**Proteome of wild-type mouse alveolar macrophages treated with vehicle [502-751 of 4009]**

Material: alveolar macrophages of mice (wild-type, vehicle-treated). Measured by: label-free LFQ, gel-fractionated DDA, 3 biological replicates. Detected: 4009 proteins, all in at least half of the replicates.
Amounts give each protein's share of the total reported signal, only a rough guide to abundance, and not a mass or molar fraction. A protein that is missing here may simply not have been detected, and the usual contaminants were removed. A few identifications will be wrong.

| rank | gene | protein name | share (ppm) |
| --- | --- | --- | --- |
| 502 | Rars1 | Arginine--tRNA ligase, cytoplasmic | 270 |
| 503 | Aldh3b1 | Aldehyde dehydrogenase family 3 member B1 | 270 |
| 504 | Ptpn12 | Tyrosine-protein phosphatase non-receptor type 12 | 270 |
| 505 | Mybbp1a | Myb-binding protein 1A | 270 |
| 506 | Pebp1 | Phosphatidylethanolamine-binding protein 1 | 270 |
| 507 | Myo1f | Unconventional myosin-If | 270 |
| 508 | Atp6v1g1 | V-type proton ATPase subunit G 1 | 270 |
| 509 | Usp9x | Ubiquitin carboxyl-terminal hydrolase 9X | 270 |
| 510 | M6pr | Cation-dependent mannose-6-phosphate receptor | 270 |
| 511 | Atp6v1h | V-type proton ATPase subunit H | 270 |
| 512 | Gns | N-acetylglucosamine-6-sulfatase | 270 |
| 513 | Dhx15 | ATP-dependent RNA helicase DHX15 | 270 |
| 514 | Naca | Nascent polypeptide-associated complex subunit alpha, muscle-specific form | 270 |
| 515 | Pcbp1 | Poly(rC)-binding protein 1 | 260 |
| 516 | Aco1 | Cytoplasmic aconitate hydratase | 260 |
| 517 | Lasp1 | LIM and SH3 domain protein 1 | 260 |
| 518 | Numa1 | Nuclear mitotic apparatus protein 1 | 260 |
| 519 | Cox6c | Cytochrome c oxidase subunit 6C | 260 |
| 520 | Pon3 | Serum paraoxonase/lactonase 3 | 260 |
| 521 | St13 | Hsc70-interacting protein | 260 |
| 522 | Acaa1a | 3-ketoacyl-CoA thiolase A, peroxisomal | 260 |
| 523 | Mical1 | [F-actin]-monooxygenase MICAL1 | 260 |
| 524 | Rab43 | Ras-related protein Rab-43 | 260 |
| 525 | Lrrfip1 | Leucine-rich repeat flightless-interacting protein 1 | 260 |
| 526 | Myo1c | Unconventional myosin-Ic | 260 |
| 527 | Ap2m1 | AP-2 complex subunit mu | 260 |
| 528 | H2-D1/H2-L | H-2 class I histocompatibility antigen, D-B alpha chain | 260 |
| 529 | Acadm | Medium-chain specific acyl-CoA dehydrogenase, mitochondrial | 250 |
| 530 | Dpp3 | Dipeptidyl peptidase 3 | 250 |
| 531 | Lamtor3 | Ragulator complex protein LAMTOR3 | 250 |
| 532 | Plbd1 | Phospholipase B-like 1 | 250 |
| 533 | Cybc1 | Cytochrome b-245 chaperone 1 | 250 |
| 534 | Septin11 | Septin-11 | 250 |
| 535 | Sgpl1 | Sphingosine-1-phosphate lyase 1 | 250 |
| 536 | Slc25a4 | ADP/ATP translocase 1 | 250 |
| 537 | Chil4 | Chitinase-like protein 4 | 250 |
| 538 | Tbca | Tubulin-specific chaperone A | 250 |
| 539 | Pon2 | Serum paraoxonase/arylesterase 2 | 250 |
| 540 | Atp7a | Copper-transporting ATPase 1 | 250 |
| 541 | Map4k1 | Mitogen-activated protein kinase kinase kinase kinase 1 | 250 |
| 542 | Npc1 | NPC intracellular cholesterol transporter 1 | 250 |
| 543 | Comt | Catechol O-methyltransferase | 240 |
| 544 | Rps6 | Small ribosomal subunit protein eS6 | 240 |
| 545 | Sf3b1 | Splicing factor 3B subunit 1 | 240 |
| 546 | Anxa3 | Annexin A3 | 240 |
| 547 | Ndufs1 | NADH-ubiquinone oxidoreductase 75 kDa subunit, mitochondrial | 240 |
| 548 | Apbb1ip | Amyloid beta A4 precursor protein-binding family B member 1-interacting protein | 240 |
| 549 | Plgrkt | Plasminogen receptor (KT) | 240 |
| 550 | Ssr4 | Translocon-associated protein subunit delta | 240 |
| 551 | Tuba4a | Tubulin alpha-4A chain | 240 |
| 552 | Acads | Short-chain specific acyl-CoA dehydrogenase, mitochondrial | 240 |
| 553 | Usp5 | Ubiquitin carboxyl-terminal hydrolase 5 | 240 |
| 554 | Eftud2 | 116 kDa U5 small nuclear ribonucleoprotein component | 230 |
| 555 | Hip1 | Huntingtin-interacting protein 1 | 230 |
| 556 | Cyba | Cytochrome b-245 light chain | 230 |
| 557 | Xpo1 | Exportin-1 | 230 |
| 558 | Asph | Aspartyl/asparaginyl beta-hydroxylase | 230 |
| 559 | Erp29 | Endoplasmic reticulum resident protein 29 | 230 |
| 560 | Txnrd1 | Thioredoxin reductase 1, cytoplasmic | 230 |
| 561 | Vasp | Vasodilator-stimulated phosphoprotein | 230 |
| 562 | Hexa | Beta-hexosaminidase subunit alpha | 230 |
| 563 | Rab11b | Ras-related protein Rab-11B | 230 |
| 564 | Pycard | Apoptosis-associated speck-like protein containing a CARD | 230 |
| 565 | Acadl | Long-chain specific acyl-CoA dehydrogenase, mitochondrial | 230 |
| 566 | Cad | Multifunctional protein CAD | 230 |
| 567 | Stxbp2 | Syntaxin-binding protein 2 | 230 |
| 568 | Snrpd3 | Small nuclear ribonucleoprotein Sm D3 | 230 |
| 569 | Nt5c | 5'(3')-deoxyribonucleotidase, cytosolic type | 230 |
| 570 | Psma1 | Proteasome subunit alpha type-1 | 230 |
| 571 | Mthfd1 | C-1-tetrahydrofolate synthase, cytoplasmic | 230 |
| 572 | Hsd17b11 | Estradiol 17-beta-dehydrogenase 11 | 230 |
| 573 | Scarb2 | Lysosome membrane protein 2 | 220 |
| 574 | Nln | Neurolysin, mitochondrial | 220 |
| 575 | Arhgap1 | Rho GTPase-activating protein 1 | 220 |
| 576 | Sf3b3 | Splicing factor 3B subunit 3 | 220 |
| 577 | Rhoa | Transforming protein RhoA | 220 |
| 578 | Qars1 | Glutamine--tRNA ligase | 220 |
| 579 | Lipa | Lysosomal acid lipase/cholesteryl ester hydrolase | 220 |
| 580 | Aqp5 | Aquaporin-5 | 220 |
| 581 | Farsb | Phenylalanine--tRNA ligase beta subunit | 220 |
| 582 | Bin2 | Bridging integrator 2 | 220 |
| 583 | Iars1 | Isoleucine--tRNA ligase, cytoplasmic | 220 |
| 584 | Vdac3 | Non-selective voltage-gated ion channel VDAC3 | 220 |
| 585 | Rps15 | Small ribosomal subunit protein uS19 | 220 |
| 586 | Stxbp5 | Syntaxin-binding protein 5 | 220 |
| 587 | Sqor | Sulfide:quinone oxidoreductase, mitochondrial | 220 |
| 588 | Plbd2 | Putative phospholipase B-like 2 | 220 |
| 589 | Itgb5 | Integrin beta-5 | 220 |
| 590 | Lonp1 | Lon protease homolog, mitochondrial | 220 |
| 591 | Arcn1 | Coatomer subunit delta | 210 |
| 592 | Rpl38 | Large ribosomal subunit protein eL38 | 210 |
| 593 | Cycs | Cytochrome c, somatic | 210 |
| 594 | Hsd17b12 | Very-long-chain 3-oxoacyl-CoA reductase | 210 |
| 595 | Psmb4 | Proteasome subunit beta type-4 | 210 |
| 596 | Ppt1 | Palmitoyl-protein thioesterase 1 | 210 |
| 597 | Eif2s3x/Eif2s3y | Eukaryotic translation initiation factor 2 subunit 3, X-linked | 210 |
| 598 | Rab18 | Ras-related protein Rab-18 | 210 |
| 599 | Atp6v0d2 | V-type proton ATPase subunit d 2 | 210 |
| 600 | Sptan1 | Spectrin alpha chain, non-erythrocytic 1 | 210 |
| 601 | Elavl1 | ELAV-like protein 1 | 210 |
| 602 | Psma3 | Proteasome subunit alpha type-3 | 210 |
| 603 | Nme1 | Nucleoside diphosphate kinase A | 210 |
| 604 | Kif5b | Kinesin-1 heavy chain | 210 |
| 605 | Ap3b1 | AP-3 complex subunit beta-1 | 210 |
| 606 | Dock5 | Dedicator of cytokinesis protein 5 | 210 |
| 607 | Abracl | Costars family protein ABRACL | 210 |
| 608 | Ddx21 | Nucleolar RNA helicase 2 | 210 |
| 609 | Park7 | Parkinson disease protein 7 homolog | 200 |
| 610 | Sec22b | Vesicle-trafficking protein SEC22b | 200 |
| 611 | Bax | Apoptosis regulator BAX | 200 |
| 612 | Pgls | 6-phosphogluconolactonase | 200 |
| 613 | Hmgb2 | High mobility group protein B2 | 200 |
| 614 | Aga | N(4)-(beta-N-acetylglucosaminyl)-L-asparaginase | 200 |
| 615 | Ddx1 | ATP-dependent RNA helicase DDX1 | 200 |
| 616 | Mapre1 | Microtubule-associated protein RP/EB family member 1 | 200 |
| 617 | Copz1 | Coatomer subunit zeta-1 | 200 |
| 618 | Hnrnpul2 | Heterogeneous nuclear ribonucleoprotein U-like protein 2 | 200 |
| 619 | Aifm1 | Apoptosis-inducing factor 1, mitochondrial | 200 |
| 620 | Eif3c | Eukaryotic translation initiation factor 3 subunit C | 200 |
| 621 | Syngr2 | Synaptogyrin-2 | 200 |
| 622 | Prkcd | Protein kinase C delta type | 200 |
| 623 | Atp6v1d | V-type proton ATPase subunit D | 200 |
| 624 | Oat | Ornithine aminotransferase, mitochondrial | 200 |
| 625 | Smc1a | Structural maintenance of chromosomes protein 1A | 200 |
| 626 | Tmem109 | Voltage-gated monoatomic cation channel TMEM109 | 200 |
| 627 | Pla2g15 | Lysosomal phospholipase A and acyltransferase | 200 |
| 628 | Cd36 | Platelet glycoprotein 4 | 200 |
| 629 | Erap1 | Endoplasmic reticulum aminopeptidase 1 | 200 |
| 630 | Dlat | Dihydrolipoyllysine-residue acetyltransferase component of pyruvate dehydrogenase complex, mitochondrial | 200 |
| 631 | Atp5me | ATP synthase F(0) complex subunit e, mitochondrial | 200 |
| 632 | Tpm4 | Tropomyosin alpha-4 chain | 200 |
| 633 | Atp6v0d1 | V-type proton ATPase subunit d 1 | 200 |
| 634 | Ech1 | Delta(3,5)-Delta(2,4)-dienoyl-CoA isomerase, mitochondrial | 200 |
| 635 | Fcer1g | High affinity immunoglobulin epsilon receptor subunit gamma | 200 |
| 636 | Tmod3 | Tropomodulin-3 | 200 |
| 637 | Atp5f1d | ATP synthase F(1) complex subunit delta, mitochondrial | 200 |
| 638 | Arl6ip5 | PRA1 family protein 3 | 200 |
| 639 | Cyfip1 | Cytoplasmic FMR1-interacting protein 1 | 200 |
| 640 | Mgst3 | Glutathione S-transferase 3, mitochondrial | 200 |
| 641 | Dpp7 | Dipeptidyl peptidase 2 | 190 |
| 642 | Atp2a2 | Sarcoplasmic/endoplasmic reticulum calcium ATPase 2 | 190 |
| 643 | Npepps | Puromycin-sensitive aminopeptidase | 190 |
| 644 | Fh | Fumarate hydratase, mitochondrial | 190 |
| 645 | Uqcrb | Cytochrome b-c1 complex subunit 7 | 190 |
| 646 | Stat1 | Signal transducer and activator of transcription 1 | 190 |
| 647 | Dock8 | Dedicator of cytokinesis protein 8 | 190 |
| 648 | Snrpd2 | Small nuclear ribonucleoprotein Sm D2 | 190 |
| 649 | Rps6ka3 | Ribosomal protein S6 kinase alpha-3 | 190 |
| 650 | Ap2s1 | AP-2 complex subunit sigma | 190 |
| 651 | Trap1 | Heat shock protein 75 kDa, mitochondrial | 190 |
| 652 | Eif4g1 | Eukaryotic translation initiation factor 4 gamma 1 | 190 |
| 653 | Eif3b | Eukaryotic translation initiation factor 3 subunit B | 190 |
| 654 | Gvin1 | Interferon-induced very large GTPase 1 | 190 |
| 655 | Nop56 | Nucleolar protein 56 | 190 |
| 656 | Nagk | N-acetyl-D-glucosamine kinase | 190 |
| 657 | Tardbp | TAR DNA-binding protein 43 | 190 |
| 658 | Aars1 | Alanine--tRNA ligase, cytoplasmic | 190 |
| 659 | Slc25a12 | Electrogenic aspartate/glutamate antiporter SLC25A12, mitochondrial | 190 |
| 660 | Bcap31 | B-cell receptor-associated protein 31 | 190 |
| 661 | Nckap1l | Nck-associated protein 1-like | 190 |
| 662 | Idh3a | Isocitrate dehydrogenase [NAD] subunit alpha, mitochondrial | 190 |
| 663 | Ap3d1 | AP-3 complex subunit delta-1 | 190 |
| 664 | Myo9b | Unconventional myosin-IXb | 190 |
| 665 | Man2b1 | Lysosomal alpha-mannosidase | 190 |
| 666 | Khsrp | Far upstream element-binding protein 2 | 190 |
| 667 | Elmo1 | Engulfment and cell motility protein 1 | 190 |
| 668 | Trim28 | Transcription intermediary factor 1-beta | 190 |
| 669 | Rpl19 | Large ribosomal subunit protein eL19 | 190 |
| 670 | H2-Ab1 | H-2 class II histocompatibility antigen, A beta chain | 190 |
| 671 | Hnrnpd | Heterogeneous nuclear ribonucleoprotein D0 | 190 |
| 672 | Ly75 | Lymphocyte antigen 75 | 180 |
| 673 | Lman2 | Vesicular integral-membrane protein VIP36 | 180 |
| 674 | Dab2 | Disabled homolog 2 | 180 |
| 675 | Arl1 | ADP-ribosylation factor-like protein 1 | 180 |
| 676 | Acot9/Acot10 | Acyl-coenzyme A thioesterase 9, mitochondrial | 180 |
| 677 | Psmb6 | Proteasome subunit beta type-6 | 180 |
| 678 | H3c2 | Histone H3.2 | 180 |
| 679 | Fus | RNA-binding protein FUS | 180 |
| 680 | Vars1 | Valine--tRNA ligase | 180 |
| 681 | Dock11 | Dedicator of cytokinesis protein 11 | 180 |
| 682 | Ddx3x/D1Pas1 | ATP-dependent RNA helicase DDX3X | 180 |
| 683 | Gcn1 | Stalled ribosome sensor GCN1 | 180 |
| 684 | Isoc2a | Isochorismatase domain-containing protein 2A | 180 |
| 685 | Prkcsh | Glucosidase 2 subunit beta | 180 |
| 686 | Spcs2 | Signal peptidase complex subunit 2 | 180 |
| 687 | Ywhaq | 14-3-3 protein theta | 180 |
| 688 | Prex1 | Phosphatidylinositol 3,4,5-trisphosphate-dependent Rac exchanger 1 protein | 180 |
| 689 | Rpl18a | Large ribosomal subunit protein eL20 | 180 |
| 690 | Apoa1 | Apolipoprotein A-I | 180 |
| 691 | Rac2 | Ras-related C3 botulinum toxin substrate 2 | 180 |
| 692 | Epb41l2 | Band 4.1-like protein 2 | 180 |
| 693 | Acsl1 | Long-chain-fatty-acid--CoA ligase 1 | 180 |
| 694 | Crocc | Rootletin | 170 |
| 695 | Manf | Mesencephalic astrocyte-derived neurotrophic factor | 170 |
| 696 | Lrpprc | Leucine-rich PPR motif-containing protein, mitochondrial | 170 |
| 697 | Renbp | N-acylglucosamine 2-epimerase | 170 |
| 698 | Psma4 | Proteasome subunit alpha type-4 | 170 |
| 699 | Mydgf | Myeloid-derived growth factor | 170 |
| 700 | Eif5b | Eukaryotic translation initiation factor 5B | 170 |
| 701 | Ecpas | Proteasome adapter and scaffold protein ECM29 | 170 |
| 702 | Usp14 | Ubiquitin carboxyl-terminal hydrolase 14 | 170 |
| 703 | Top2b | DNA topoisomerase 2-beta | 170 |
| 704 | Psmc2 | 26S proteasome regulatory subunit 7 | 170 |
| 705 | Ap2a1 | AP-2 complex subunit alpha-1 | 170 |
| 706 | Anpep | Aminopeptidase N | 170 |
| 707 | Rap2b | Ras-related protein Rap-2b | 170 |
| 708 | Camk2d | Calcium/calmodulin-dependent protein kinase type II subunit delta | 170 |
| 709 | Slk | STE20-like serine/threonine-protein kinase | 170 |
| 710 | Tmed2 | Transmembrane emp24 domain-containing protein 2 | 170 |
| 711 | Atp6v1f | V-type proton ATPase subunit F | 170 |
| 712 | Btf3 | Transcription factor BTF3 | 170 |
| 713 | Dad1 | Dolichyl-diphosphooligosaccharide--protein glycosyltransferase subunit DAD1 | 170 |
| 714 | Snx12 | Sorting nexin-12 | 170 |
| 715 | Aldh18a1 | Delta-1-pyrroline-5-carboxylate synthase | 170 |
| 716 | Ddx17 | Probable ATP-dependent RNA helicase DDX17 | 170 |
| 717 | Cdc42bpb | Serine/threonine-protein kinase MRCK beta | 170 |
| 718 | Slc25a24 | Mitochondrial adenyl nucleotide antiporter SLC25A24 | 170 |
| 719 | Kctd12 | BTB/POZ domain-containing protein KCTD12 | 170 |
| 720 | Fgg | Fibrinogen gamma chain | 170 |
| 721 | Psmc3 | 26S proteasome regulatory subunit 6A | 170 |
| 722 | Psmc5 | 26S proteasome regulatory subunit 8 | 170 |
| 723 | Dars1 | Aspartate--tRNA ligase, cytoplasmic | 170 |
| 724 | Atp6v0a1 | V-type proton ATPase 116 kDa subunit a 1 | 160 |
| 725 | Tpr | Nucleoprotein TPR | 160 |
| 726 | Ddx39b | Spliceosome RNA helicase Ddx39b | 160 |
| 727 | Ap1b1 | AP-1 complex subunit beta-1 | 160 |
| 728 | Rragc | Ras-related GTP-binding protein C | 160 |
| 729 | Maoa | Amine oxidase [flavin-containing] A | 160 |
| 730 | Cacybp | Calcyclin-binding protein | 160 |
| 731 | Prep | Prolyl endopeptidase | 160 |
| 732 | Tlr2 | Toll-like receptor 2 | 160 |
| 733 | Mapk1 | Mitogen-activated protein kinase 1 | 160 |
| 734 | Rps21 | Small ribosomal subunit protein eS21 | 160 |
| 735 | Hmox2 | Heme oxygenase 2 | 160 |
| 736 | Atp5mf | ATP synthase F(0) complex subunit f, mitochondrial | 160 |
| 737 | Psmd13 | 26S proteasome non-ATPase regulatory subunit 13 | 160 |
| 738 | Twf1 | Twinfilin-1 | 160 |
| 739 | Anp32a | Acidic leucine-rich nuclear phosphoprotein 32 family member A | 160 |
| 740 | Pcna | Proliferating cell nuclear antigen | 160 |
| 741 | Ptpn1 | Tyrosine-protein phosphatase non-receptor type 1 | 160 |
| 742 | Kpna3 | Importin subunit alpha-4 | 160 |
| 743 | Ubr4 | E3 ubiquitin-protein ligase UBR4 | 160 |
| 744 | Mpc2 | Mitochondrial pyruvate carrier 2 | 160 |
| 745 | Psmc6 | 26S proteasome regulatory subunit 10B | 160 |
| 746 | Sar1b | Small COPII coat GTPase SAR1B | 160 |
| 747 | Ssb | Lupus La protein homolog | 160 |
| 748 | Dync1i2 | Cytoplasmic dynein 1 intermediate chain 2 | 160 |
| 749 | Tsn | Translin | 160 |
| 750 | Sec31a | Protein transport protein Sec31A | 160 |
| 751 | Matr3 | Matrin-3 | 160 |